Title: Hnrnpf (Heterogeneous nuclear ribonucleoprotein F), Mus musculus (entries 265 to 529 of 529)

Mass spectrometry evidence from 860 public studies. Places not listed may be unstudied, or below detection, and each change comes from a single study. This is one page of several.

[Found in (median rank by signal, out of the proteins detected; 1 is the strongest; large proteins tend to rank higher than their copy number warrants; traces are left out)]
- dentate gyrus granule cell layer  no. 740 of 3700 (1 study)
- cerebellum  no. 830 of 4500 (10 studies, middle half 530 to 1100)
- 8-cell embryo  no. 610 of 2400 (3 studies, 340 to 740)
- sciatic nerve  no. 720 of 3300 (3 studies, 710 to 1200)
- intestinal smooth muscle  no. 390 of 960 (1 study)
- cardiac endothelial cells  no. 600 of 2100 (1 study)
- epididymal white adipose tissue  no. 910 of 4800 (5 studies, 660 to 1300)
- MII oocytes  no. 950 of 5200 (3 studies, 530 to 1200)
- J774A.1 cells (Mus musculus with Mycobacterium smegmatis)  no. 260 of 390 (1 study)
- kidney tubules  no. 1000 of 6100 (2 studies, 1000 to 1100)
- adipose tissue  no. 1100 of 6500 (1 study)
- pulmonary artery smooth muscle cells  no. 640 of 2200 (1 study)
- submandibular gland  no. 850 of 3900 (1 study)
- cerebral microvessels  no. 660 of 2300 (1 study)
- frontal cortex  no. 1000 of 5400 (2 studies, 780 to 1300)
- germinal vesicle oocytes  no. 860 of 3800 (2 studies, 740 to 990)
- cortico-hippocampal neurons  no. 880 of 3800 (1 study)
- skeletal muscle endothelial cells  no. 410 of 810 (1 study)
- 1-cell embryo  no. 660 of 2000 (2 studies, 520 to 800)
- trachea  no. 530 of 1300 (1 study)
- heart infarct border zone  no. 800 of 2900 (1 study)
- periodontal ligament  no. 330 of 500 (1 study)
- late 1-cell embryo  no. 1100 of 5200 (2 studies, 980 to 1200)
- kidney cortex  no. 620 of 1700 (2 studies, 620 to 630)
- muscle  no. 900 of 3500 (1 study)
- peripheral nerve  no. 830 of 2900 (1 study)
- 4-cell embryo  no. 700 of 2000 (3 studies, 640 to 1100)
- aortic root  no. 800 of 2400 (1 study)
- 2-cell embryo  no. 700 of 1800 (2 studies, 570 to 820)
- late 2-cell embryo  no. 1200 of 5200 (2 studies)
- heart left ventricle  no. 880 of 2900 (7 studies, 300 to 1700)
- tendon  no. 900 of 3000 (2 studies, 810 to 1000)
- bronchoalveolar lavage fluid  no. 730 of 1900 (2 studies, 620 to 830)
- saliva  no. 880 of 2700 (1 study)
- kidney (Mus musculus with Mouse kidney parvovirus)  no. 790 of 2100 (1 study)
- nucleus accumbens  no. 1300 of 5400 (1 study)
- lens  no. 960 of 3100 (2 studies, 510 to 1400)
- superior mesenteric artery  no. 860 of 2400 (1 study)
- brown adipose tissue  no. 1100 of 3800 (12 studies, middle half 850 to 1500)
- heart  no. 1100 of 3800 (30 studies, middle half 770 to 1700)
- cardiomyocytes  no. 1300 of 5800 (2 studies, 1300 to 1400)
- rectus femoris muscle  no. 920 of 2700 (1 study)
- right atrium  no. 1400 of 5500 (2 studies, 1300 to 1400)
- brainstem  no. 1300 of 5000 (2 studies, 1200 to 1500)
- suprachiasmatic nucleus  no. 730 of 1500 (1 study)
- aortic arch  no. 770 of 1700 (1 study)
- left atrium  no. 1400 of 5300 (2 studies, 1300 to 1500)
- left ventricle  no. 1300 of 4800 (5 studies, 1200 to 1600)
- circle of Willis  no. 1200 of 4000 (1 study)
- sperm  no. 1300 of 4200 (3 studies, 920 to 1800)
- cerebral cortex  no. 1400 of 4800 (14 studies, middle half 840 to 1600)
- right ventricle  no. 1400 of 4800 (4 studies, 930 to 1800)
- aorta  no. 1100 of 2800 (6 studies, 620 to 1400)
- reticulocytes  no. 940 of 2000 (1 study)
- mini-oocytes  no. 1600 of 6000 (1 study)
- lens fiber cells  no. 1000 of 2300 (1 study)
- soleus muscle  no. 1400 of 4500 (6 studies, 930 to 1800)
- dentate gyrus  no. 1300 of 3800 (2 studies, 950 to 1700)
- tear fluid  no. 780 of 1300 (2 studies, 690 to 870)
- tibialis anterior muscle  no. 1100 of 2400 (2 studies, 890 to 1300)
- brain  no. 1600 of 5300 (41 studies, middle half 1200 to 2200)
- muscle-tendon junction  no. 1300 of 3400 (1 study)
- skeletal muscle  no. 1400 of 3700 (12 studies, middle half 1000 to 1600)
- striatum  no. 1800 of 6100 (6 studies, 930 to 3800)
- hippocampus  no. 1500 of 4300 (33 studies, middle half 940 to 2100)
- prefrontal cortex  no. 1700 of 5600 (4 studies, 1700 to 2400)
- cortical projection neurons  no. 900 of 1400 (1 study)
- blood plasma  no. 1200 of 2400 (1 study)
- urine  no. 1100 of 2000 (1 study)
- hippocampal CA pyramidal cell layer  no. 1500 of 3800 (1 study)
- triceps brachii muscle  no. 1100 of 2000 (1 study)
- flexor digitorum brevis muscle  no. 1000 of 1700 (1 study)
- mixed forebrain culture  no. 1500 of 3300 (1 study)
- hippocampal slice culture  no. 1100 of 1800 (1 study)
- cerebrospinal fluid  no. 1200 of 2200 (1 study)
- cultured hippocampal neurons  no. 1800 of 4400 (1 study)
- gastrocnemius muscle  no. 1600 of 3400 (4 studies, 1100 to 2200)
- full-grown oocytes  no. 1500 of 3200 (2 studies, 450 to 2600)
- quadriceps muscle  no. 1800 of 4200 (2 studies, 1700 to 1800)
- corpus callosum  no. 1900 of 5100 (2 studies, 1100 to 2800)
- thalamus  no. 2600 of 8800 (1 study)
- cortex  no. 1500 of 2500 (3 studies, 760 to 2000)
- synovial fluid  no. 1300 of 2000 (1 study)
- hypothalamus  no. 2400 of 6200 (6 studies, 1600 to 3300)
- spinal cord  no. 2000 of 3400 (4 studies, 1100 to 2500)
- ventral tegmental area  no. 2200 of 3200 (1 study)

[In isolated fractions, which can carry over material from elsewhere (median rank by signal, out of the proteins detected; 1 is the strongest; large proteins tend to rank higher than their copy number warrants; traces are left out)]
- iKras PDAC cells, RNA-bound proteins (OOPS interface)  no. 17 of 2200 (1 study)
- liver, nucleus  no. 33 of 2800 (1 study)
- embryonic stem cells, chromatin  no. 38 of 3400 (6 studies, 14 to 400)
- pancreas, soluble fraction  no. 51 of 4000 (1 study)
- embryonic stem cells, nucleus  no. 55 of 4200 (3 studies, 20 to 90)
- early differentiated embryonic stem cells, chromatin  no. 60 of 4200 (1 study)
- epiblast stem cells, chromatin  no. 73 of 4000 (1 study)
- pachytene/diplotene/diakinesis spermatocytes, chromatin  no. 58 of 2000 (1 study)
- induced regulatory T cells, cell surface  no. 64 of 2400 (1 study)
- bone marrow, membranes  no. 140 of 8500 (1 study)
- liver, pericentric heterochromatin  no. 75 of 2100 (1 study)
- Matrigel, extracellular matrix  no. 36 of 460 (1 study)
- Engelbreth-Holm-Swarm sarcoma, extracellular matrix  no. 68 of 1600 (1 study)
- embryonic stem cells, nuclear extract  no. 96 of 3200 (2 studies, 62 to 130)
- retina outer nuclear layer, outer nuclear layer  no. 100 of 3200 (1 study)
- pluripotent stem cells, chromatin  no. 140 of 5600 (1 study)
- C2C12 cells, nucleus  no. 140 of 5800 (1 study)
- embryonic stem cells, mitotic chromosomes  no. 110 of 3100 (1 study)
- brain, nucleus  no. 130 of 3100 (1 study)
- MC38 cells, culture medium  no. 110 of 1800 (1 study)
- bone marrow, cytoplasm  no. 220 of 7300 (1 study)
- Neuro-2a cells, insoluble fraction  no. 78 of 800 (1 study)
- liver, extracellular matrix  no. 160 of 2800 (1 study)
- stem cells, chromatin  no. 200 of 4300 (1 study)
- mesothelial cells, membranes  no. 250 of 6000 (1 study)
- small intestinal epithelial cells, membranes  no. 260 of 6400 (1 study)
- leptotene/zygotene spermatocytes, chromatin  no. 140 of 1700 (1 study)
- embryonic stem cells, cytosol  no. 200 of 3300 (1 study)
- bone marrow neutrophils, neutrophil extracellular traps  no. 260 of 4600 (1 study)
- brain, pericentric heterochromatin  no. 220 of 2800 (1 study)
- gonadal white adipocytes, culture medium  no. 390 of 6900 (1 study)
- retina photoreceptor segments, photoreceptor segments  no. 260 of 3000 (1 study)
- dental epithelium, nucleus  no. 220 of 2000 (1 study)
- bone marrow neutrophils, neutrophil extracellular traps (Mus musculus with SFTS virus)  no. 320 of 4200 (1 study)
- hepatic stellate cells, membranes  no. 310 of 3900 (1 study)
- cytotoxic T cells, culture medium  no. 170 of 1000 (1 study)
- brain microvessels, microvascular fragments  no. 500 of 9100 (1 study)
- embryonic fibroblasts, membranes  no. 320 of 3700 (1 study)
- liver, nuclear extract  no. 420 of 6500 (1 study)
- small intestinal epithelial cells, cytosol  no. 370 of 4900 (1 study)
- hepatic stellate cells, cytosol  no. 300 of 3100 (1 study)
- C2C12 cells, cytoplasm  no. 470 of 6900 (1 study)
- embryonic stem cells, ribosome pellet  no. 160 of 730 (1 study)
- hippocampus, cytosol  no. 520 of 7800 (1 study)
- cancer-associated fibroblasts, culture medium  no. 350 of 3400 (1 study)
- brain, RNA-bound proteins (XRNAX)  no. 160 of 670 (1 study)
- RAW264.7 cells, culture medium  no. 160 of 680 (1 study)
- dental epithelium, cytoplasm  no. 180 of 790 (1 study)
- MH-S cells, extracellular vesicles  no. 410 of 4300 (1 study)
- kidney, nuclear extract  no. 540 of 7200 (1 study)
- Neuro-2a cells, soluble fraction  no. 240 of 1300 (1 study)
- cerebral cortex, cytosol  no. 620 of 8200 (1 study)
- splenic dendritic cells, plasma membrane  no. 260 of 1400 (1 study)
- 3T3-J2 fibroblasts, culture medium  no. 230 of 1100 (1 study)
- B16-F10 cells, protein aggregates  no. 260 of 1400 (1 study)
- mesothelial cells, cytosol  no. 470 of 4200 (1 study)
- embryonic stem cells, ribosome-associated proteins  no. 200 of 730 (1 study)
- RAW264.7 cells, extracellular vesicles  no. 230 of 930 (1 study)
- frontal cortex, synaptosomes  no. 410 of 3000 (1 study)
- lung, soluble fraction  no. 340 of 1900 (1 study)
- cortical cultures, culture medium  no. 390 of 2500 (1 study)
- lung, nuclear extract  no. 690 of 7400 (1 study)
- GT1-7 cells, mitochondria  no. 480 of 3400 (1 study)
- RAW264.7 cells, phagosomes  no. 440 of 2800 (1 study)
- cortical cultures, culture medium (Mus musculus with Human alphaherpesvirus 1)  no. 430 of 2600 (1 study)
- brown adipocytes, mitochondria  no. 480 of 3200 (1 study)
- forebrain excitatory neurons, nucleus  no. 410 of 2100 (1 study)
- cytotoxic T cells, extracellular vesicles  no. 350 of 1500 (1 study)
- 8661 pancreatic cancer cells, culture medium  no. 460 of 2600 (1 study)
- neocortex, polysomes  no. 400 of 2000 (1 study)
- iKras PDAC cells, OOPS organic phase  no. 470 of 2600 (1 study)
- GT1-7 cells, light organelle pellet  no. 550 of 3500 (1 study)
- retina, membranes  no. 620 of 4200 (1 study)
- bone marrow-derived macrophages, culture medium  no. 350 of 1200 (1 study)
- macrophages, ribosomes  no. 380 of 1400 (1 study)
- hepatocytes, culture medium  no. 380 of 1400 (1 study)
- prostate dorsolateral lobe, extracellular matrix  no. 350 of 1200 (1 study)
- cortical neuron soma, soma  no. 800 of 5800 (1 study)
- tail tendon, soluble fraction  no. 530 of 2600 (1 study)
- reprogrammed hepatocytes, culture medium  no. 430 of 1700 (1 study)
- testis, 80S ribosomes  no. 380 of 1300 (1 study)
- brain endothelial cells, culture medium  no. 470 of 2000 (1 study)
- lung, insoluble fraction  no. 480 of 2000 (1 study)
- astrocytes, culture medium  no. 640 of 3400 (1 study)
- J774 macrophages, light membranes  no. 620 of 3100 (1 study)
- T-cell blasts, T-cell immunological synaptosomes  no. 640 of 3300 (1 study)
- SCLC cells, extracellular vesicles  no. 540 of 2300 (1 study)
- E0771 LM2 cells, plasma membrane  no. 650 of 3300 (1 study)
- intestinal organoids, mitochondria  no. 600 of 2700 (1 study)
- pancreatic cancer cells, culture medium  no. 620 of 2800 (1 study)
- embryonic fibroblasts, chromatin gradient fraction 2  no. 530 of 1900 (1 study)
- liver, post-nuclear supernatant  no. 760 of 3800 (1 study)
- liver, cytoplasm  no. 1200 of 6600 (1 study)
- T-cell blasts, exosomes  no. 820 of 3100 (1 study)
- liver, membranes  no. 870 of 3500 (1 study)
- brain endothelial cells, extracellular vesicles  no. 1100 of 4900 (1 study)
- primary myoblasts, cytoplasm  no. 1000 of 3800 (1 study)
- hippocampus, synaptosomes  no. 1700 of 8100 (1 study)
- cerebral cortex, synaptosomes  no. 1800 of 8100 (1 study)

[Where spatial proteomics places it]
- cytosol (UniProt gives nucleus and nucleoplasm)  RAW264.7 cells
- nucleus  liver

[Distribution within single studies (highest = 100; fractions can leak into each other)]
- blastocyst 100, morula 41, 8-cell embryo 17, 4-cell embryo 13, down to metaphase II oocytes 8
- spleen 100, lung 53, skeletal muscle 45, kidney 44, down to telencephalon 33
- liver 100, kidney 80, brain 41
- intestinal crypt (Paneth cell-enriched) 100, intestinal villus 68, intestinal smooth muscle 33
- thymus 100, spleen 78, lung 22, kidney 9
- blastocyst 100, morula 46, 8-cell embryo 33, MII oocytes 26, down to late 2-cell embryo 19
- liver nucleus 100, liver pericentric heterochromatin 53, brain nucleus 28, brain pericentric heterochromatin 13
- tendon 100, muscle-tendon junction 59, skeletal muscle 45
- microglia 100, BV-2 cells 29, cultured microglia 26
- liver 100, kidney 90, brain 53
- bone marrow 100, spleen 97, large intestine 92, kidney 81, down to brain 18
- fractions of neural stem cells: nucleus 100, cytosol 41, whole 39
- cerebellum 100, olfactory bulb 69, frontal cortex 64, septum 61, down to striatum 48
- rod photoreceptors 100, cone photoreceptors 46, retina 13
- fractions of 4T1 cells: motile vesicles 100, large extracellular vesicles 99, small extracellular vesicles 77, 2800 g pellet 63, down to blebbisomes 45

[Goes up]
- trametinib plus nintedanib (3 days) vs untreated — secreted proteins in concentrated culture supernatant of mouse 9091 pancreatic cancer cells — 1.5× (n=3)
- angiotensin II infusion vs saline — aorta segments of adult male Apoe-/- mice — 1.5× (n=48)
- blastocyst vs full-grown oocyte — blastocysts from C57BL/6J female x PWK/PhJ male mice, cultured in vitro from 8-cell embryos vs full-grown oocytes of C57BL/6J female mice — 5.7× (n=2)
- LPS (48 h) vs unchallenged, wild type mice — bronchoalveolar lavage fluid of mice — 2.8×
- neonatal vs normal-hearing adult — cochleae of male BALB/c mice vs cochleae of adult male BALB/c mice — 1.5× (n=3)
- DSS colitis day 10 vs healthy — decellularized extracellular matrix of colon from mice — 2.2× (n=5)
- DSS colitis day 80 vs healthy — decellularized extracellular matrix of colon from mice — 2.3× (n=5)
- lysolecithin lesion at 7 dpi vs no injection — corpus callosum of mice — 1.9× (n=4)
- lysolecithin lesion at 14 dpi vs no injection — corpus callosum of mice — 1.8× (n=5)
- heterozygous Chchd10 mutant knock-in vs wild type — heart tissue of mice — 1.5× (n=4)
- unilateral ureteral obstruction vs sham operation — kidney of adult mice — 2.1× (n=5)
- K6W-Ub transgenic vs wild type, at postnatal day 1 — whole lenses of postnatal day 1 C57BL/6J mice — 1.5× (n=3)
- MYC-driven hepatocellular carcinoma (MYC on) vs normal liver (MYC off) — liver of LAP-tTA/tetO-MYC mice — 2.7× (n=9)
- NRF1 knockout vs control — liver of adult C57BL/6 mice — 1.7× (n=12)
- day 21 vs day 7 of osteogenic differentiation — matrix vesicles isolated from extracellular matrix of MC3T3-E1 mouse osteoblast cultures — 1.7× (n=3)
- 4F mini-oocytes (day 21) vs in vivo fully grown oocytes — oocyte-like cells (mini-oocytes) induced in culture from mouse embryonic stem cells vs fully grown oocytes collected from ovaries of mice — 4× (n=3)
- 8F mini-oocytes (day 21) vs in vivo fully grown oocytes — oocyte-like cells (mini-oocytes) induced in culture from mouse embryonic stem cells vs fully grown oocytes collected from ovaries of mice — 3× (n=3)
- morula vs 8-cell embryo — mouse oocytes and pre-implantation embryos, zona pellucida removed — 2.4× (n=2)
- Pkp2 conditional knockout vs control — right ventricle of mice — 1.5× (n=5)
- spinal cord injury (7 days) vs sham — spinal cord of mice — quantified only in DPI-7 (n=3)
- smooth muscle-specific LRP1 knockout vs wild type — superior mesenteric artery of 14-week-old mice — 1.9× (n=4)
- corneal abrasion (18 h) vs basal, in Pax6+/+ mice — tears of adult female mice — 2.1× (n=5)

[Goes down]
- activated vs naive — primary B cells from mouse lymph nodes — 1.6× (n=3)
- Compound 27 Elovl1 inhibitor (7 days) vs vehicle — membrane fraction of bone marrow cells from INR leukemic mice co-cultured with bone marrow endothelial cells — 2.5× (n=3)
- M1 polarisation vs M0, wild-type macrophages — conditioned medium (secretome) of cultured wild-type mouse bone marrow-derived macrophages — 1.9× (n=4)
- 4 weeks vs 1 week of age — brain of C57BL/6J mice — 2× (n=9)
- 12 weeks high-fat diet vs chow diet, in wild type — brown adipose tissue of mice — 1.5× (n=4)
- wild-type C. rodentium-attached cells (6 dpi) vs uninfected — EpCAM+ colonic epithelial cells sorted from distal colon of C57BL/6 mice — 1.7× (n=3)
- CRM12 C. rodentium-attached cells (6 dpi) vs uninfected — EpCAM+ colonic epithelial cells sorted from distal colon of C57BL/6 mice — 1.8× (n=3)
- RAPIDASH eluate vs sucrose cushion pellet — ribosome-associated proteins enriched by RAPIDASH from mouse E14 embryonic stem cells vs ribosome-containing sucrose cushion pellet from mouse E14 embryonic stem cells — 1.5× (n=3)
- 4 weeks vs 1 week of age — kidney of C57BL/6J mice — 1.9× (n=10)
- postnatal day 30 vs postnatal day 1, wild type — whole lenses of postnatal day 30 C57BL/6J mice vs whole lenses of postnatal day 1 C57BL/6J mice — 1.5× (n=3)
- 24 h 2D culture of primary hepatocytes vs whole liver — primary hepatocytes isolated from liver of adult male C57BL/6NTac mice and 2D-cultured vs liver of adult male C57BL/6NTac mice — 1.7× (n=8)
- rd10 retinal degeneration vs wild type — retinas of young adult C57BL/6J mice raised in the dark until P28 then in cyclic light — 1.6× (n=6)

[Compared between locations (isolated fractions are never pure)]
- brain capillary fraction vs whole brain lysate — Mus musculus — 1.9× higher (n=4)
- isolated brain endothelial cells vs full brain tissue — Mus musculus — 3.7× higher (n=4)
- cerebellum vs hippocampus, males — Mus musculus synaptic membranes — 1.8× higher (n=4)
- cerebellum vs frontal cortex — Mus musculus — 1.5× higher (n=8)
- dentate gyrus granule cells vs CA pyramidal cells — Mus musculus — 2.8× higher (n=2)
- crypt region (Paneth cell-enriched) vs smooth muscle — laser-capture microdissected regions of mouse small intestine — 2.7× higher (n=3)
- kidney vs brain — Mus musculus — 1.9× higher (n=2)
- kidney vs brain — Mus musculus — 1.7× higher (n=2)
- liver vs brain — Mus musculus — 2.4× higher (n=2)
- liver vs brain — Mus musculus — 1.9× higher (n=2)
- lung vs kidney — Mus musculus — 2.2× higher (n=3)
- lung vs liver, ZT7 — Mus musculus nuclear extract — 1.9× lower (n=3)
- nucleus vs whole cell input — mouse neural stem cells — 2.6× higher (n=4)
- nucleus vs cytosol — mouse neural stem cells — 2.4× higher (n=4)
- podocytes vs endothelial cells — Mus musculus — 1.7× lower (n=5)
- outer nuclear layer vs photoreceptor segments, in control mice — Mus musculus — 2.7× higher (n=6)
- right atrium vs right ventricle — heart tissue of mice — 1.8× higher (n=3)
- TIS vs parental cell lysate — Mus musculus T-cell blasts — 9.1× lower (n=3)
- exosomes vs parental cell lysate — Mus musculus T-cell blasts — 3.2× lower (n=3)
- TIS vs parental cell lysate — Mus musculus T-cell blasts — 2× lower (n=3)
- exosomes vs parental cell lysate — Mus musculus T-cell blasts — 3.3× lower (n=3)
- tendon vs central muscle — soleus muscle of mice, dissected into parts — 2.2× higher (n=4)

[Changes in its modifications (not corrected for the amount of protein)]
- S104 phosphorylation (Q9Z2X1): insulin (100 nM, 10 min) vs no insulin, in control cells — mouse 3T3-L1 adipocytes differentiated in culture — 1.6× higher (n=6)
- S104 phosphorylation (Q9Z2X1): Ybx1 shRNA knockdown vs non-targeting shRNA — mouse Ba/F3 pro-B cells expressing JAK2 V617F — 5× higher (n=4)
- S104 phosphorylation (Q9Z2X1): 1 h of epiblast-like cell induction vs untreated — mouse embryonic stem cells (E14TG2a) differentiated towards epiblast-like cells — 6.8× higher (n=4)
- S104 phosphorylation (Q9Z2X1): 4OHT induction of cRAF-ErT2 (2 h) vs non-induced, both with DMSO — Erk1-knockout, Erk2-null mouse embryonic stem cells expressing analogue-sensitive Erk2 Q103A and inducible cRAF-ErT2 — 3.3× higher (n=3)
- S104 phosphorylation (Q9Z2X1): 1-NM-PP1 vs DMSO pretreatment, both with 4OHT induction — Erk1-knockout, Erk2-null mouse embryonic stem cells expressing analogue-sensitive Erk2 Q103A and inducible cRAF-ErT2 — 3.2× lower (n=3)
- S104 phosphorylation (Q9Z2X1): pilocarpine-induced status epilepticus vs mock treatment, both 4 h after, diazepam given to both — hippocampus of adult male C57BL/6N mice — 1.4× higher (n=4)
- S187 phosphorylation (Q9Z2X1): 15 Gy irradiation vs no irradiation, PARPi-naive tumours — BRCA1-deficient KB1P mammary tumours of mice — 5.7× higher (n=12)